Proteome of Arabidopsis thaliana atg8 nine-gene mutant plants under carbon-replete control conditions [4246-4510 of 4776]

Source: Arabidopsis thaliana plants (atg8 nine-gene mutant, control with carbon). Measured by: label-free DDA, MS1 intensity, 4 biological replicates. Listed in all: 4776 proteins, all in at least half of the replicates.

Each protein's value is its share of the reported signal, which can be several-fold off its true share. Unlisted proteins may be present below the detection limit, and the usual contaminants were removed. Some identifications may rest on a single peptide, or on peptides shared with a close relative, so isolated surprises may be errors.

Sodium/pyruvate cotransporter BASS2, chloroplastic (BASS2): 1 ppm; Probable amino-acid acetyltransferase NAGS2, chloroplastic (NAGS2): 1 ppm; Iron-sulfur assembly protein IscA-like 2, mitochondrial (At5g03905): 1 ppm; Coenzyme Q-binding protein COQ10 START domain-containing protein (At4g01883): 1 ppm, detected in 2 of 4; Elongation factor 1-beta 1 (At5g12110): 1 ppm; Ubiquitin fusion degradation UFD1 family protein (At4g38930): 1 ppm; Outer envelope protein 64, chloroplastic (OEP64): 1 ppm; Small ribosomal subunit protein mS81 (rPPR8) (At5g15980): 1 ppm; 3-oxo-5-alpha-steroid 4-dehydrogenase family protein (At5g16010): 1 ppm; TRAF-type domain-containing protein (At1g09920): 1 ppm; At5g64480 (At5g64480): 1 ppm; COP1-interactive protein 1 (CIP1): 1 ppm; Small ribosomal subunit protein eS17x (RPS17C): 1 ppm; Ypt/Rab-GAP domain of gyp1p superfamily protein (At3g55020): 1 ppm; S-adenosyl-L-methionine-dependent methyltransferases superfamily protein (At3g60910): 1 ppm; EMBRYO DEFECTIVE 140 (At4g24270): 1 ppm; Cytosolic IMP-GMP specific 5-nucleotidase, putative (At1g75210): 1 ppm.
Mitochondrial uncoupling protein 5 (PUMP5): 1 ppm; ABC transporter I family member 20 (ABCI20): 1 ppm; PSI-INTERACTING ROOT-CELL ENRICHED 3 (At5g52420): 1 ppm; DNA repair RAD52-like protein 1, mitochondrial (RAD52-1): 1 ppm; Ascorbate transporter, chloroplastic (PHT4;4): 1 ppm; Alanine-tRNA ligase (At2g45060): 1 ppm; Phosphopantothenoylcysteine decarboxylase (HAL3A): 1 ppm; Protein EXPORTIN 1B (XPO1B): 1 ppm; non-specific serine/threonine protein kinase (At2g42640): 1 ppm; Translation initiation factor eIF2B subunit delta (At5g38640): 1 ppm; AT2G14850 protein (At2g14850): 0.99 ppm; AT3g52570/F22O6_50 (At3g52570): 0.99 ppm; Lon protease homolog 2, peroxisomal (LON2): 0.99 ppm; DExH-box ATP-dependent RNA helicase DExH2 (NIH): 0.99 ppm; Mitochondrial metalloendopeptidase OMA1 (OMA1): 0.99 ppm; Glucan endo-1,3-beta-glucosidase 4 (At3g13560): 0.99 ppm; glyoxylase I 7 (At1g80160): 0.98 ppm.
UDP-glycosyltransferase 86A2 (UGT86A2): 0.98 ppm; AT3G18035.1: 0.98 ppm; Ubiquitin-conjugating enzyme E2 variant 1A (UEV1A): 0.98 ppm; non-specific serine/threonine protein kinase (At3g58640): 0.98 ppm; Peptidyl-prolyl cis-trans isomerase FKBP53 (FKBP53): 0.97 ppm; AT5G23890 protein (At5g23890): 0.97 ppm; Probable aldo-keto reductase 5 (At1g60730): 0.97 ppm; Pentatricopeptide repeat-containing protein MRL1, chloroplastic (MRL1): 0.97 ppm; Probable calcium-binding protein CML49 (CML49): 0.96 ppm; F14O10.3 protein (At1g20370): 0.96 ppm; At3g15680 (At3g15680): 0.96 ppm; Protein EXORDIUM (EXO): 0.95 ppm; AT4g00090/F6N15_8 (At4g00090): 0.95 ppm; Uncharacterized protein (At2g37400): 0.95 ppm; Elongation factor P (EF-P) family protein (At4g26310): 0.94 ppm, detected in 3 of 4; Proteinaceous RNase P 1, chloroplastic/mitochondrial (PRORP1): 0.94 ppm; Putative actin-9 (ACT9): 0.94 ppm.
Protein disulfide-isomerase like 2-2 (PDIL2-2): 0.94 ppm; RNA recognition motif-containing protein 1 (At3g54760): 0.94 ppm; Rhodanese-like domain-containing protein 7 (STR7): 0.94 ppm; Glycerol-3-phosphate dehydrogenase SDP6, mitochondrial (SDP6): 0.94 ppm; Protein SENESCENCE-ASSOCIATED GENE 21, mitochondrial (SAG21): 0.94 ppm, detected in 3 of 4; WAS/WASL-interacting family protein (At1g55160): 0.93 ppm; Calcium-dependent lipid-binding (CaLB domain) family protein (At1g07310): 0.92 ppm; Maspardin (At4g12230): 0.92 ppm; Myosin-17 (XI-K): 0.91 ppm; Omega-hydroxypalmitate O-feruloyl transferase (HHT1): 0.91 ppm; Thiohydroximate-O-sulfate sulfur/sulfate-lyase (nitrile-forming) NSP4 (NSP4): 0.91 ppm; Threonylcarbamoyl-AMP synthase (At3g01920): 0.91 ppm; Uncharacterized GPI-anchored protein At1g61900 (At1g61900): 0.91 ppm; Cytochrome P450 71B6 (CYP71B6): 0.9 ppm; E3 ubiquitin-protein ligase RGLG4 (RGLG4): 0.9 ppm; L-ascorbate peroxidase T, chloroplastic (APXT): 0.89 ppm; Replication protein A 70 kDa DNA-binding subunit A (RPA1A): 0.87 ppm, detected in 2 of 4.
Vacuolar protein sorting-associated protein 52 A (VPS52): 0.87 ppm; Peroxidase 49 (PER49): 0.87 ppm, detected in 3 of 4; Non-specific lipid transfer protein GPI-anchored 16 (LTPG16): 0.87 ppm; AT5G50460.1: 0.86 ppm; Glutaredoxin-like protein (At4g08280): 0.86 ppm; Mitochondrial fission 1 protein A (FIS1A): 0.86 ppm; HXXXD-type acyl-transferase family protein (At5g07870): 0.86 ppm; Protein HOMOLOG OF MAMMALIAN LYST-INTERACTING PROTEIN 5 (LIP5): 0.86 ppm; IAN9-ASSOCIATED PROTEIN1 (At1g18660): 0.85 ppm; Myosin-binding protein 1 (MYOB1): 0.85 ppm; Tyrosine-protein phosphatase RLPH2 (RLPH2): 0.84 ppm; Cytochrome P450 71B7 (CYP71B7): 0.84 ppm; Cytochrome P450 81F4 (CYP81F4): 0.84 ppm; Electron transfer flavoprotein-ubiquinone oxidoreductase, mitochondrial (ETFQO): 0.84 ppm; Mechanosensitive ion channel protein 9 (MSL9): 0.84 ppm; Pectinesterase 5 (PME5): 0.84 ppm; Copper transport protein family (At5g52700): 0.83 ppm.
PRA1 family protein B2 (PRA1B2): 0.83 ppm; RING-type domain-containing protein (At4g01270): 0.83 ppm; Acyl carrier protein 1, chloroplastic (ACP1): 0.83 ppm; 24-methylenesterol C-methyltransferase 3 (SMT3): 0.83 ppm; Protein PLASTID REDOX INSENSITIVE 2, chloroplastic (PRIN2): 0.82 ppm, detected in 3 of 4; Uncharacterized protein At2g30720 (At2g30720): 0.82 ppm; Cysteine-rich repeat secretory protein 55 (CRRSP55): 0.81 ppm; C2 domain-containing protein At1g53590 (NTMC2T6.1): 0.81 ppm; CLP protease regulatory subunit CLPX1, mitochondrial (CLPX1): 0.81 ppm; Auxin efflux carrier component 3 (PIN3): 0.81 ppm; Protein disulfide-isomerase 5-3 (PDIL5-3): 0.8 ppm; Metacaspase-9 (AMC9): 0.8 ppm; E3 ubiquitin-protein ligase AIP2 (AIP2): 0.8 ppm; (thale cress) hypothetical protein (At1g28510): 0.78 ppm; Probable esterase KAI2 (KAI2): 0.78 ppm; RASPBERRY 3 (AT3G24560.2): 0.77 ppm; (thale cress) hypothetical protein (At1g14950): 0.76 ppm, detected in 3 of 4.
AMSH-like ubiquitin thioesterase 3 (AMSH3): 0.76 ppm; Small ribosomal subunit protein uS14z/uS14y/uS14x (RPS29A): 0.76 ppm; Calmodulin-like protein 10 (CML10): 0.76 ppm; Probable inactive receptor kinase At1g48480 (RKL1): 0.76 ppm, detected in 3 of 4; Protein misato homolog 1 (At4g37190): 0.76 ppm; 12-oxophytodienoate reductase 2 (OPR2): 0.75 ppm, detected in 2 of 4; TPLATE-associated SH3 domain containing protein (At2g07360): 0.75 ppm; tRNA methyltransferase 140a (At2g26200): 0.75 ppm; Large ribosomal subunit protein uL3m (RPL3B): 0.74 ppm, detected in 2 of 4; Gibberellin-regulated protein 7 (GASA7): 0.73 ppm; NADPH-dependent aldehyde reductase 2, chloroplastic (ChlADR2): 0.73 ppm; AT5G46870.2: 0.73 ppm; homolog of human NUB1 (At2g12550): 0.73 ppm; Cytochrome P450 71A16 (CYP71A16): 0.72 ppm; Protein-L-isoaspartate O-methyltransferase 1 (PIMT1): 0.72 ppm; Serine/threonine-protein kinase STY8 (STY8): 0.72 ppm; Probable protein phosphatase 2C 62 (At4g33500): 0.72 ppm.
65-kDa microtubule-associated protein 6 (MAP65-6): 0.71 ppm, detected in 2 of 4; ER membrane protein complex subunit 7 homolog (At4g32130): 0.7 ppm; Protein FATTY ACID EXPORT 1, chloroplastic (FAX1): 0.69 ppm; Pentatricopeptide repeat-containing protein At1g80270, mitochondrial (At1g80270): 0.69 ppm; Putative F-box protein At1g33020 (At1g33020): 0.69 ppm; Beta-fructofuranosidase, insoluble isoenzyme CWINV1 (CWINV1): 0.68 ppm; MITOGEN-ACTIVATED PROTEIN KINASE KINASE KINASE KINASE4, TARGET OF TEMPERATURE3 (At5g14720): 0.68 ppm; ATP-dependent zinc metalloprotease FTSH 9, chloroplastic (FTSH9): 0.67 ppm; FKBP12-interacting protein of 37 kDa (FIP37): 0.67 ppm; Small ribosomal subunit protein uS4y (RPS9C): 0.67 ppm, detected in 3 of 4; Carbon-sulfur lyase (At5g16940): 0.67 ppm; SCY1-like protein 2 B (SCYL2B): 0.67 ppm; Peroxidase 37 (PER37): 0.66 ppm; Dolichol-phosphate mannosyltransferase subunit 1 (DPMS1): 0.66 ppm; COP9 signalosome complex subunit 5b (CSN5B): 0.66 ppm; (thale cress) hypothetical protein (At1g29700): 0.66 ppm; Ethylene-insensitive protein 2 (EIN2): 0.66 ppm.
Isocitrate lyase (ICL): 0.66 ppm; AT3G16230 protein (At3g16230): 0.65 ppm, detected in 3 of 4; Protein TAB2 homolog, chloroplastic (ATAB2): 0.65 ppm; MLO-like protein 2 (MLO2): 0.65 ppm; Thioredoxin-like 4, chloroplastic (At1g07700): 0.65 ppm; (thale cress) hypothetical protein (At4g28703): 0.65 ppm; BTB/POZ domain-containing protein SETH6 (SETH6): 0.65 ppm; Universal Stress Protein, Germination-Related Universal Stress Protein (At3g58450): 0.65 ppm; Acyl-CoA-binding domain-containing protein 2 (ACBP2): 0.64 ppm; Protein C2-DOMAIN ABA-RELATED 8 (CAR8): 0.64 ppm; Cytochrome c-2 (CYTC-2): 0.64 ppm; embryo defective 2759 (AT5G63050.1): 0.64 ppm; Glyoxylase I 4 (GLYI4): 0.63 ppm; WD repeat-containing protein GTS1 (GTS1): 0.63 ppm; AT4G38040 protein (At4g38040): 0.62 ppm; Cell division protein FtsZ homolog 2-2, chloroplastic (FTSZ2-2): 0.62 ppm; Alanine--glyoxylate aminotransferase 2 homolog 2, mitochondrial (AGT3): 0.62 ppm, detected in 3 of 4.
leucine zipper-EF-hand-containing transmembrane protein 1 (AT3G59820.3): 0.61 ppm; Phosphatidate cytidylyltransferase, mitochondrial (At3g47630): 0.61 ppm; Ferredoxin-1, chloroplastic (FD1): 0.61 ppm; Ubiquitin C-terminal hydrolases superfamily protein (At4g22285): 0.6 ppm; Transmembrane protein (At4g00585): 0.6 ppm; Histone H3.3 (HTR4): 0.6 ppm; Probable inactive purple acid phosphatase 1 (PAP1): 0.59 ppm; Glycine-rich protein 3 (GRP3): 0.59 ppm; INCREASED CAMBIAL ACTIVITY (At5g40830): 0.59 ppm; Small ribosomal subunit protein eS17w (RPS17D): 0.58 ppm; Long chain acyl-CoA synthetase 8 (LACS8): 0.58 ppm, detected in 2 of 4; F-box protein At3g58530 (At3g58530): 0.58 ppm, detected in 2 of 4; (thale cress) hypothetical protein (At1g16810): 0.58 ppm; Vacuolar protein sorting-associated protein 35B (VPS35B): 0.57 ppm; overly zinc sensitive3 (At2g20330): 0.57 ppm; Nuclear pore complex protein NUP155 (NUP155): 0.57 ppm; Dynamin-like protein ARC5 (ARC5): 0.56 ppm.
D-aminoacyl-tRNA deacylase (At4g18460): 0.56 ppm; D-alanine-D-alanine ligase family (At3g08840): 0.56 ppm, detected in 2 of 4; DM2 domain-containing protein (At3g03590): 0.56 ppm; Nuclear pore complex protein NUP62 (NUP62): 0.56 ppm; Large ribosomal subunit protein uL10x (RPP0C): 0.56 ppm; WD repeat-containing protein VIP3 (VIP3): 0.56 ppm, detected in 2 of 4; UDP-glycosyltransferase 89A2 (UGT89A2): 0.56 ppm; BRISC and BRCA1-A complex member 1 (At4g32960): 0.55 ppm; Large ribosomal subunit protein eL42z/eL42y (RPL36AA): 0.55 ppm; Uncharacterized protein At5g22120 (At5g22120): 0.55 ppm; Fructokinase-like 2, chloroplastic (FLN2): 0.55 ppm; Light-regulated protein 1, chloroplastic (LIR1): 0.54 ppm; (thale cress) hypothetical protein (At2g31725): 0.54 ppm; Nuclear pore complex protein NUP50B (NUP50B): 0.54 ppm; UDP-glycosyltransferase 75B2 (UGT75B2): 0.54 ppm; Vacuolar fusion protein MON1 homolog (MON1): 0.54 ppm; Sucrose transport protein SUC2 (SUC2): 0.53 ppm.
ATP-dependent zinc metalloprotease FTSH 11, chloroplastic/mitochondrial (FTSH11): 0.53 ppm; Pathogenesis-related thaumatin superfamily protein (At2g28790): 0.52 ppm; Uncharacterized protein (At5g28740): 0.52 ppm; Autophagy-related protein 11 (ATG11): 0.52 ppm, detected in 3 of 4; Putative ripening-related protein-like (At5g59480): 0.52 ppm; 5'-3' exoribonuclease 4 (XRN4): 0.51 ppm; Geranylgeranyl transferase type-2 subunit beta 2 (RGTB2): 0.51 ppm; Protein REDUCED CHLOROPLAST COVERAGE 3 (REC3): 0.5 ppm, detected in 3 of 4; At1g50570 (At1g50570): 0.5 ppm; Flocculation protein (DUF1296) (At3g07660): 0.5 ppm; AT1G21660 protein (At1g21660): 0.5 ppm; RRM domain-containing protein (At5g32450): 0.5 ppm, detected in 2 of 4; xylem bark cysteine peptidase 3 (AT1G09850.1): 0.5 ppm; At3g05625 (At3g05625): 0.5 ppm, detected in 2 of 4; WEB family protein At5g55860 (At5g55860): 0.5 ppm, detected in 3 of 4; Zinc-binding dehydrogenase family protein (At1g26320): 0.5 ppm, detected in 3 of 4; UDP-glycosyltransferase 73B3 (UGT73B3): 0.49 ppm.
HXXXD-type acyl-transferase family protein (At5g02890): 0.49 ppm; 7-hydroxymethyl chlorophyll a reductase, chloroplastic (HCAR): 0.49 ppm; Mitogen-activated protein kinase kinase 6 (MKK6): 0.49 ppm, detected in 3 of 4; Cysteine-rich receptor-like protein kinase 2 (CRK2): 0.49 ppm, detected in 2 of 4; Topless-related protein 1 (TPR1): 0.48 ppm; Calcium-dependent protein kinase 13 (CPK13): 0.48 ppm; Probable inactive histone-lysine N-methyltransferase SUVR2 (SUVR2): 0.47 ppm; DUF7734 domain-containing protein (At2g01755): 0.47 ppm; ABC transporter F family member 4 (ABCF4): 0.47 ppm; Serine carboxypeptidase-like 35 (SCPL35): 0.47 ppm; embryo defective 1441 (At5g49930): 0.47 ppm; Probable NAD(P)H dehydrogenase (quinone) FQR1-like 3 (At5g58800): 0.47 ppm, detected in 3 of 4; GLUCOSE HYPERSENSITIVE 1, LOW PHOTOSYNTHETIC EFFICIENCY2 (AT3G27160.1): 0.46 ppm, detected in 3 of 4; KDEL-tailed cysteine endopeptidase CEP3 (CEP3): 0.46 ppm; F7A19.25 protein (At1g14170): 0.46 ppm; Uncharacterized oxidoreductase At1g06690, chloroplastic (At1g06690): 0.46 ppm; AT4g26130/F20B18_240 (At4g26130): 0.46 ppm.
Nematode resistance protein-like HSPRO2 (HSPRO2): 0.45 ppm, detected in 3 of 4; Alternative NAD(P)H-ubiquinone oxidoreductase C1, chloroplastic/mitochondrial (NDC1): 0.45 ppm; Sphinganine C4-monooxygenase 1 (SBH1): 0.45 ppm, detected in 3 of 4; Subtilisin-like protease SBT1.6 (SBT1.6): 0.44 ppm; DNA-directed RNA polymerase subunit beta'' (rpoC2): 0.44 ppm; AT2G04039.3: 0.43 ppm; Pre-mRNA-splicing factor SPF27 homolog (MOS4): 0.43 ppm; Inter-alpha-trypsin inhibitor heavy chain-like protein (At1g19110): 0.43 ppm, detected in 2 of 4; Probable sodium/metabolite cotransporter BASS4, chloroplastic (BASS4): 0.42 ppm; Protein TIC 100 (TIC100): 0.42 ppm; Mitogen-activated protein kinase kinase 5 (MKK5): 0.42 ppm; E3 ubiquitin-protein ligase ATL6 (ATL6): 0.42 ppm; Protein SWOLLEN 1 (SWO1): 0.41 ppm; Nuclear pore complex protein NUP85 (NUP85): 0.41 ppm; Cytosolic sulfotransferase 8 (SOT8): 0.41 ppm; Transmembrane/coiled-coil protein (DUF726) (At4g36210): 0.41 ppm; Patellin-5 (PATL5): 0.41 ppm.
4-coumarate--CoA ligase 4 (4CL4): 0.4 ppm; basic leucine-zipper 69 (At1g06070): 0.4 ppm, detected in 3 of 4; Signal peptidase complex subunit 3B (At5g27430): 0.4 ppm, detected in 2 of 4; Ubiquitin carboxyl-terminal hydrolase-related protein (At3g47890): 0.4 ppm; Myrosinase 4 (TGG4): 0.39 ppm; Apyrase 1 (APY1): 0.39 ppm; 1-aminocyclopropane-1-carboxylate oxidase homolog 5 (2A6): 0.39 ppm; Histone deacetylase HDT1 (HDT1): 0.39 ppm; PHD finger protein-like protein (At4g23860): 0.38 ppm, detected in 2 of 4; F-box protein At4g00755 (At4g00755): 0.38 ppm; Phragmoplastin DRP1E (DRP1E): 0.38 ppm; Transmembrane protein (At3g07460): 0.38 ppm; Extra-large guanine nucleotide-binding protein 1 (XLG1): 0.38 ppm; 4-diphosphocytidyl-2-C-methyl-D-erythritol kinase, chloroplastic (ISPE): 0.38 ppm; Transmembrane 9 superfamily member 7 (TMN7): 0.38 ppm, detected in 2 of 4; F-box protein At3g03040 (At3g03040): 0.37 ppm; Eukaryotic translation initiation factor 4B1 (EIF4B1): 0.37 ppm.
Pentatricopeptide repeat-containing protein At1g62670, mitochondrial (At1g62670): 0.36 ppm, detected in 3 of 4; Probable histone H2A.5 (At5g27670): 0.36 ppm; NAD(P)-binding Rossmann-fold superfamily protein (At5g15910): 0.36 ppm; Cytochrome P450 705A22 (CYP705A22): 0.35 ppm; DEAD-box ATP-dependent RNA helicase 12 (RH12): 0.35 ppm; USP domain-containing protein (At3g47910): 0.35 ppm; AT3g16670/MGL6_12 (At3g16670): 0.35 ppm, detected in 3 of 4; Calponin-like domain protein (At1g20970): 0.34 ppm; Lon domain-containing protein 1 (AT1G19740.1): 0.34 ppm; Blue copper protein (BCB): 0.34 ppm, detected in 3 of 4.